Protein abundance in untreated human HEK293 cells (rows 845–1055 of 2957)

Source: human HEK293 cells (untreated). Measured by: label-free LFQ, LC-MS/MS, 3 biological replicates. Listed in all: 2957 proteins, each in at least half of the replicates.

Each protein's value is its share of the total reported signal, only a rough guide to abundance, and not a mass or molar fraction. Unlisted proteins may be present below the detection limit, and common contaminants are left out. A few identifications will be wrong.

| Rank | Gene name | Protein | Share (%) | Detected in |
| --- | --- | --- | --- | --- |
| 845 | SBDS | Ribosome maturation protein SBDS | 0.022 | 3/3 |
| 846 | MTREX | Exosome RNA helicase MTR4 | 0.022 | 3/3 |
| 847 | RAB10 | Ras-related protein Rab-10 | 0.022 | 3/3 |
| 848 | TACO1 | Translational activator of cytochrome c oxidase 1 | 0.022 | 3/3 |
| 849 | SLIRP | SRA stem-loop-interacting RNA-binding protein, mitochondrial | 0.022 | 3/3 |
| 850 | GNPDA1 | Glucosamine-6-phosphate deaminase 1 | 0.022 | 3/3 |
| 851 | EMD | Emerin | 0.022 | 3/3 |
| 852 | EMC2 | ER membrane protein complex subunit 2 | 0.022 | 3/3 |
| 853 | CKAP5 | Cytoskeleton-associated protein 5 | 0.022 | 3/3 |
| 854 | CARM1 | Histone-arginine methyltransferase CARM1 | 0.022 | 3/3 |
| 855 | DDX18 | ATP-dependent RNA helicase DDX18 | 0.022 | 3/3 |
| 856 | FAF2 | FAS-associated factor 2 | 0.022 | 3/3 |
| 857 | AIMP1 | Aminoacyl tRNA synthase complex-interacting multifunctional protein 1 | 0.022 | 3/3 |
| 858 | ABCF2 | ATP-binding cassette sub-family F member 2 | 0.022 | 3/3 |
| 859 | SRP72 | Signal recognition particle subunit SRP72 | 0.022 | 3/3 |
| 860 | DCXR | L-xylulose reductase | 0.022 | 3/3 |
| 861 | PRPF40A | Pre-mRNA-processing factor 40 homolog A | 0.022 | 3/3 |
| 862 | KIF5B | Kinesin-1 heavy chain | 0.022 | 3/3 |
| 863 | HDAC2 | Histone deacetylase 2 | 0.022 | 3/3 |
| 864 | SGTA | Small glutamine-rich tetratricopeptide repeat-containing protein alpha | 0.021 | 3/3 |
| 865 | VAMP3 | Vesicle-associated membrane protein 3 | 0.021 | 3/3 |
| 866 | DDX20 | Probable ATP-dependent RNA helicase DDX20 | 0.021 | 3/3 |
| 867 | NDUFB9 | NADH dehydrogenase [ubiquinone] 1 beta subcomplex subunit 9 | 0.021 | 3/3 |
| 868 | PPA2 | Inorganic pyrophosphatase 2, mitochondrial | 0.021 | 3/3 |
| 869 | NUTF2 | Nuclear transport factor 2 | 0.021 | 3/3 |
| 870 | CTSD | Cathepsin D | 0.021 | 3/3 |
| 871 | GOLGB1 | Golgin subfamily B member 1 | 0.021 | 2/3 |
| 872 | PDLIM1 | PDZ and LIM domain protein 1 | 0.021 | 3/3 |
| 873 | SRP68 | Signal recognition particle subunit SRP68 | 0.021 | 3/3 |
| 874 | TOP2A | DNA topoisomerase 2-alpha | 0.021 | 3/3 |
| 875 | TXLNA | Alpha-taxilin | 0.021 | 3/3 |
| 876 | NTMT1 | N-terminal Xaa-Pro-Lys N-methyltransferase 1 | 0.021 | 3/3 |
| 877 | PELP1 | Proline-, glutamic acid- and leucine-rich protein 1 | 0.021 | 3/3 |
| 878 | PPME1 | Protein phosphatase methylesterase 1 | 0.021 | 3/3 |
| 879 | BLVRA | Biliverdin reductase A | 0.021 | 3/3 |
| 880 | CPOX | Oxygen-dependent coproporphyrinogen-III oxidase, mitochondrial | 0.021 | 3/3 |
| 881 | GCN1 | Stalled ribosome sensor GCN1 | 0.021 | 3/3 |
| 882 | POLR2H | DNA-directed RNA polymerases I, II, and III subunit RPABC3 | 0.021 | 3/3 |
| 883 | PFDN2 | Prefoldin subunit 2 | 0.021 | 3/3 |
| 884 | COPE | Coatomer subunit epsilon | 0.021 | 3/3 |
| 885 | UROD | Uroporphyrinogen decarboxylase | 0.021 | 3/3 |
| 886 | IARS2 | Isoleucine--tRNA ligase, mitochondrial | 0.021 | 3/3 |
| 887 | DNM2 | Dynamin-2 | 0.021 | 3/3 |
| 888 | RTRAF | RNA transcription, translation and transport factor protein | 0.021 | 3/3 |
| 889 | DLAT | Dihydrolipoyllysine-residue acetyltransferase component of pyruvate dehydrogenase complex, mitochondrial | 0.021 | 3/3 |
| 890 | LUC7L3 | Luc7-like protein 3 | 0.021 | 3/3 |
| 891 | MSH2 | DNA mismatch repair protein Msh2 | 0.021 | 3/3 |
| 892 | HSD17B12 | Very-long-chain 3-oxoacyl-CoA reductase | 0.021 | 3/3 |
| 893 | CLIC4 | Chloride intracellular channel protein 4 | 0.021 | 3/3 |
| 894 | COPS7A | COP9 signalosome complex subunit 7a | 0.021 | 3/3 |
| 895 | DUT | Deoxyuridine 5'-triphosphate nucleotidohydrolase, mitochondrial | 0.021 | 3/3 |
| 896 | UBE2S | Ubiquitin-conjugating enzyme E2 S | 0.021 | 3/3 |
| 897 | MAPK1 | Mitogen-activated protein kinase 1 | 0.021 | 3/3 |
| 898 | DHX30 | ATP-dependent RNA helicase DHX30 | 0.021 | 3/3 |
| 899 | ATP5F1D | ATP synthase F(1) complex subunit delta, mitochondrial | 0.021 | 3/3 |
| 900 | SRSF11 | Serine/arginine-rich splicing factor 11 | 0.021 | 3/3 |
| 901 | PTPA | Serine/threonine-protein phosphatase 2A activator | 0.021 | 3/3 |
| 902 | C8orf33 | UPF0488 protein C8orf33 | 0.021 | 3/3 |
| 903 | CHTOP | Chromatin target of PRMT1 protein | 0.021 | 3/3 |
| 904 | SUB1 | Activated RNA polymerase II transcriptional coactivator p15 | 0.021 | 3/3 |
| 905 | SRRT | Serrate RNA effector molecule homolog | 0.021 | 3/3 |
| 906 | PAFAH1B1 | Platelet-activating factor acetylhydrolase IB subunit beta | 0.021 | 3/3 |
| 907 | EXOSC4 | Exosome complex component RRP41 | 0.021 | 3/3 |
| 908 | ABCF1 | ATP-binding cassette sub-family F member 1 | 0.021 | 3/3 |
| 909 | AP3B1 | AP-3 complex subunit beta-1 | 0.02 | 3/3 |
| 910 | SKP1 | S-phase kinase-associated protein 1 | 0.02 | 3/3 |
| 911 | CDC5L | Cell division cycle 5-like protein | 0.02 | 3/3 |
| 912 | TIPRL | TIP41-like protein | 0.02 | 3/3 |
| 913 | CNP | 2',3'-cyclic-nucleotide 3'-phosphodiesterase | 0.02 | 3/3 |
| 914 | THOC3 | THO complex subunit 3 | 0.02 | 3/3 |
| 915 | DCTN1 | Dynactin subunit 1 | 0.02 | 3/3 |
| 916 | HSPB1 | Heat shock protein beta-1 | 0.02 | 3/3 |
| 917 | AKR1A1 | Aldo-keto reductase family 1 member A1 | 0.02 | 3/3 |
| 918 | LSM12 | Protein LSM12 | 0.02 | 3/3 |
| 919 | NDUFB10 | NADH dehydrogenase [ubiquinone] 1 beta subcomplex subunit 10 | 0.02 | 3/3 |
| 920 | EIF2S2 | Eukaryotic translation initiation factor 2 subunit 2 | 0.02 | 3/3 |
| 921 | TRMT112 | Multifunctional methyltransferase subunit TRM112-like protein | 0.02 | 3/3 |
| 922 | TIMM44 | Mitochondrial import inner membrane translocase subunit TIM44 | 0.02 | 3/3 |
| 923 | PFKL | ATP-dependent 6-phosphofructokinase, liver type | 0.02 | 3/3 |
| 924 | LAP3 | Cytosol aminopeptidase | 0.02 | 3/3 |
| 925 | EXOSC6 | Exosome complex component MTR3 | 0.02 | 3/3 |
| 926 | NOP2 | 28S rRNA (cytosine(4447)-C(5))-methyltransferase | 0.02 | 3/3 |
| 927 | PRPSAP2 | Phosphoribosyl pyrophosphate synthase-associated protein 2 | 0.02 | 3/3 |
| 928 | IDE | Insulin-degrading enzyme | 0.02 | 3/3 |
| 929 | NAXE | NAD(P)H-hydrate epimerase | 0.02 | 3/3 |
| 930 | PHF6 | PHD finger protein 6 | 0.02 | 3/3 |
| 931 | BAG6 | Large proline-rich protein BAG6 | 0.02 | 3/3 |
| 932 | STMN1 | Stathmin | 0.02 | 3/3 |
| 933 | LMNB2 | Lamin-B2 | 0.02 | 3/3 |
| 934 | SMU1 | WD40 repeat-containing protein SMU1 | 0.02 | 3/3 |
| 935 | HSPA1L | Heat shock 70 kDa protein 1-like | 0.02 | 3/3 |
| 936 | GLA | Alpha-galactosidase A | 0.02 | 3/3 |
| 937 | UBE2V1 | Ubiquitin-conjugating enzyme E2 variant 1 | 0.02 | 3/3 |
| 938 | MAT2B | Methionine adenosyltransferase 2 subunit beta | 0.02 | 3/3 |
| 939 | EDF1 | Endothelial differentiation-related factor 1 | 0.02 | 3/3 |
| 940 | COPS5 | COP9 signalosome complex subunit 5 | 0.02 | 3/3 |
| 941 | WDR77 | Methylosome protein WDR77 | 0.02 | 3/3 |
| 942 | DBN1 | Drebrin | 0.02 | 3/3 |
| 943 | AASDHPPT | L-aminoadipate-semialdehyde dehydrogenase-phosphopantetheinyl transferase | 0.02 | 3/3 |
| 944 | A0A1W2PNV4 | Actin-related protein 2/3 complex subunit 1A | 0.02 | 3/3 |
| 945 | GDI1 | Rab GDP dissociation inhibitor alpha | 0.02 | 3/3 |
| 946 | H2AX/H2AC1/H2AC21 | Histone H2AX | 0.02 | 3/3 |
| 947 | LMAN1 | Protein ERGIC-53 | 0.02 | 3/3 |
| 948 | SMARCA5 | SWI/SNF-related matrix-associated actin-dependent regulator of chromatin subfamily A member 5 | 0.02 | 3/3 |
| 949 | ACTN1 | Alpha-actinin-1 | 0.02 | 3/3 |
| 950 | CORO1C | Coronin-1C | 0.02 | 3/3 |
| 951 | ARPC2 | Actin-related protein 2/3 complex subunit 2 | 0.02 | 3/3 |
| 952 | PMPCA | Mitochondrial-processing peptidase subunit alpha | 0.02 | 3/3 |
| 953 | LMAN2 | Vesicular integral-membrane protein VIP36 | 0.02 | 3/3 |
| 954 | HTATSF1 | 17S U2 SnRNP complex component HTATSF1 | 0.02 | 3/3 |
| 955 | OGT | UDP-N-acetylglucosamine--peptide N-acetylglucosaminyltransferase 110 kDa subunit | 0.02 | 3/3 |
| 956 | AP2A2 | AP-2 complex subunit alpha-2 | 0.02 | 3/3 |
| 957 | ACBD3 | Golgi resident protein GCP60 | 0.019 | 3/3 |
| 958 | MSH6 | DNA mismatch repair protein Msh6 | 0.019 | 3/3 |
| 959 | H1-10 | Histone H1.10 | 0.019 | 3/3 |
| 960 | APEH | Acylamino-acid-releasing enzyme | 0.019 | 3/3 |
| 961 | TSFM | Elongation factor Ts, mitochondrial | 0.019 | 3/3 |
| 962 | TXNDC17 | Thioredoxin domain-containing protein 17 | 0.019 | 3/3 |
| 963 | RALA/RALB | Ras-related protein Ral-A | 0.019 | 3/3 |
| 964 | TMEM43 | Transmembrane protein 43 | 0.019 | 3/3 |
| 965 | DYNC1I2 | Cytoplasmic dynein 1 intermediate chain 2 | 0.019 | 3/3 |
| 966 | RAB2A/RAB2B | Ras-related protein Rab-2A | 0.019 | 3/3 |
| 967 | PPAT | Amidophosphoribosyltransferase | 0.019 | 3/3 |
| 968 | ACTL6A | Actin-like protein 6A | 0.019 | 3/3 |
| 969 | SPAG9 | C-Jun-amino-terminal kinase-interacting protein 4 | 0.019 | 3/3 |
| 970 | SCAMP3 | Secretory carrier-associated membrane protein 3 | 0.019 | 3/3 |
| 971 | UCK2 | Uridine-cytidine kinase 2 | 0.019 | 3/3 |
| 972 | ATP5MF | ATP synthase F(0) complex subunit f, mitochondrial | 0.019 | 3/3 |
| 973 | CTBP2 | C-terminal-binding protein 2 | 0.019 | 3/3 |
| 974 | ATP1B3 | Sodium/potassium-transporting ATPase subunit beta-3 | 0.019 | 3/3 |
| 975 | NSUN2 | RNA cytosine C(5)-methyltransferase NSUN2 | 0.019 | 3/3 |
| 976 | RPA3 | Replication protein A 14 kDa subunit | 0.019 | 3/3 |
| 977 | ATP6V1B2 | V-type proton ATPase subunit B, brain isoform | 0.019 | 3/3 |
| 978 | ALDH9A1 | 4-trimethylaminobutyraldehyde dehydrogenase | 0.019 | 3/3 |
| 979 | DAZAP1 | DAZ-associated protein 1 | 0.019 | 3/3 |
| 980 | KPNA6 | Importin subunit alpha-7 | 0.019 | 3/3 |
| 981 | LAMP2 | Lysosome-associated membrane glycoprotein 2 | 0.019 | 3/3 |
| 982 | MCTS1/MCTS2 | Malignant T-cell-amplified sequence 1 | 0.019 | 3/3 |
| 983 | IDH3B | Isocitrate dehydrogenase [NAD] subunit beta, mitochondrial | 0.019 | 3/3 |
| 984 | CYP51A1 | Lanosterol 14-alpha demethylase | 0.019 | 3/3 |
| 985 | SKIC2 | Superkiller complex protein 2 | 0.019 | 3/3 |
| 986 | HIGD1A | HIG1 domain family member 1A, mitochondrial | 0.019 | 3/3 |
| 987 | SEC23A | Protein transport protein Sec23A | 0.019 | 3/3 |
| 988 | ATP5ME | ATP synthase F(0) complex subunit e, mitochondrial | 0.019 | 3/3 |
| 989 | ZC3H15 | Zinc finger CCCH domain-containing protein 15 | 0.019 | 3/3 |
| 990 | CAPNS1 | Calpain small subunit 1 | 0.019 | 3/3 |
| 991 | CHCHD3 | MICOS complex subunit MIC19 | 0.019 | 3/3 |
| 992 | SMARCC1 | SWI/SNF complex subunit SMARCC1 | 0.019 | 3/3 |
| 993 | NDUFA10 | NADH dehydrogenase [ubiquinone] 1 alpha subcomplex subunit 10, mitochondrial | 0.019 | 3/3 |
| 994 | PMPCB | Mitochondrial-processing peptidase subunit beta | 0.019 | 3/3 |
| 995 | SSR1 | Translocon-associated protein subunit alpha | 0.019 | 3/3 |
| 996 | NUP205 | Nuclear pore complex protein Nup205 | 0.019 | 3/3 |
| 997 | PAK2 | Serine/threonine-protein kinase PAK 2 | 0.019 | 3/3 |
| 998 | DFFA | DNA fragmentation factor subunit alpha | 0.019 | 3/3 |
| 999 | APMAP | Adipocyte plasma membrane-associated protein | 0.019 | 3/3 |
| 1000 | UMPS | Uridine 5'-monophosphate synthase | 0.019 | 3/3 |
| 1001 | MTA2 | Metastasis-associated protein MTA2 | 0.019 | 3/3 |
| 1002 | SUMO1/SUMO1P1 | Small ubiquitin-related modifier 1 | 0.019 | 3/3 |
| 1003 | MPI | Mannose-6-phosphate isomerase | 0.019 | 3/3 |
| 1004 | ME2 | NAD-dependent malic enzyme, mitochondrial | 0.019 | 3/3 |
| 1005 | DDX19A | ATP-dependent RNA helicase DDX19A | 0.019 | 3/3 |
| 1006 | DNAJC9 | DnaJ homolog subfamily C member 9 | 0.019 | 3/3 |
| 1007 | CYRIB | CYFIP-related Rac1 interactor B | 0.019 | 3/3 |
| 1008 | AKR7A2 | Aflatoxin B1 aldehyde reductase member 2 | 0.019 | 3/3 |
| 1009 | DERA | Deoxyribose-phosphate aldolase | 0.019 | 3/3 |
| 1010 | PSIP1 | PC4 and SFRS1-interacting protein | 0.019 | 3/3 |
| 1011 | ARCN1 | Coatomer subunit delta | 0.019 | 3/3 |
| 1012 | RRP1B | Ribosomal RNA processing protein 1 homolog B | 0.018 | 3/3 |
| 1013 | POLE3/IGSF22 | DNA polymerase epsilon subunit 3 | 0.018 | 3/3 |
| 1014 | SNX5 | Sorting nexin-5 | 0.018 | 3/3 |
| 1015 | THOP1 | Thimet oligopeptidase | 0.018 | 3/3 |
| 1016 | PPID | Peptidyl-prolyl cis-trans isomerase D | 0.018 | 3/3 |
| 1017 | SRP9 | Signal recognition particle 9 kDa protein | 0.018 | 3/3 |
| 1018 | GATAD2B | Transcriptional repressor p66-beta | 0.018 | 3/3 |
| 1019 | NAT10 | RNA cytidine acetyltransferase | 0.018 | 3/3 |
| 1020 | USO1 | General vesicular transport factor p115 | 0.018 | 3/3 |
| 1021 | DEK | Protein DEK | 0.018 | 3/3 |
| 1022 | DNMT1 | DNA (cytosine-5)-methyltransferase 1 | 0.018 | 3/3 |
| 1023 | LONP1 | Lon protease homolog, mitochondrial | 0.018 | 3/3 |
| 1024 | TRMT10C | tRNA methyltransferase 10 homolog C | 0.018 | 3/3 |
| 1025 | TWF1 | Twinfilin-1 | 0.018 | 3/3 |
| 1026 | SEC61B | Protein transport protein Sec61 subunit beta | 0.018 | 3/3 |
| 1027 | CIP2A | Protein CIP2A | 0.018 | 3/3 |
| 1028 | NSDHL | Sterol-4-alpha-carboxylate 3-dehydrogenase, decarboxylating | 0.018 | 3/3 |
| 1029 | USP10 | Ubiquitin carboxyl-terminal hydrolase 10 | 0.018 | 3/3 |
| 1030 | DPM1 | Dolichol-phosphate mannosyltransferase subunit 1 | 0.018 | 3/3 |
| 1031 | MRTO4 | mRNA turnover protein 4 homolog | 0.018 | 3/3 |
| 1032 | SEC31A | Protein transport protein Sec31A | 0.018 | 3/3 |
| 1033 | NUMA1 | Nuclear mitotic apparatus protein 1 | 0.018 | 3/3 |
| 1034 | ADAR | Double-stranded RNA-specific adenosine deaminase | 0.018 | 3/3 |
| 1035 | SNRPF | Small nuclear ribonucleoprotein F | 0.018 | 3/3 |
| 1036 | LRRC40 | Leucine-rich repeat-containing protein 40 | 0.018 | 3/3 |
| 1037 | RSU1 | Ras suppressor protein 1 | 0.018 | 3/3 |
| 1038 | ZNF326 | DBIRD complex subunit ZNF326 | 0.018 | 3/3 |
| 1039 | NSFL1C | NSFL1 cofactor p47 | 0.018 | 3/3 |
| 1040 | ERLIN2 | Erlin-2 | 0.018 | 3/3 |
| 1041 | TWF2 | Twinfilin-2 | 0.018 | 3/3 |
| 1042 | PGM3 | Phosphoacetylglucosamine mutase | 0.018 | 3/3 |
| 1043 | GRB2 | Growth factor receptor-bound protein 2 | 0.018 | 3/3 |
| 1044 | ATP5MK | ATP synthase F(0) complex subunit k, mitochondrial | 0.018 | 3/3 |
| 1045 | EDC4 | Enhancer of mRNA-decapping protein 4 | 0.018 | 3/3 |
| 1046 | UCHL3 | Ubiquitin carboxyl-terminal hydrolase isozyme L3 | 0.018 | 3/3 |
| 1047 | CSTF2 | Cleavage stimulation factor subunit 2 | 0.018 | 3/3 |
| 1048 | RAD23B | UV excision repair protein RAD23 homolog B | 0.018 | 3/3 |
| 1049 | PSME2 | Proteasome activator complex subunit 2 | 0.018 | 3/3 |
| 1050 | CPSF7 | Cleavage and polyadenylation specificity factor subunit 7 | 0.018 | 3/3 |
| 1051 | NOL9 | Polynucleotide 5'-hydroxyl-kinase NOL9 | 0.018 | 3/3 |
| 1052 | CHERP | Calcium homeostasis endoplasmic reticulum protein | 0.018 | 3/3 |
| 1053 | SEPTIN9 | Septin-9 | 0.018 | 3/3 |
| 1054 | NAE1 | NEDD8-activating enzyme E1 regulatory subunit | 0.018 | 3/3 |
| 1055 | TTC4 | Tetratricopeptide repeat protein 4 | 0.018 | 3/3 |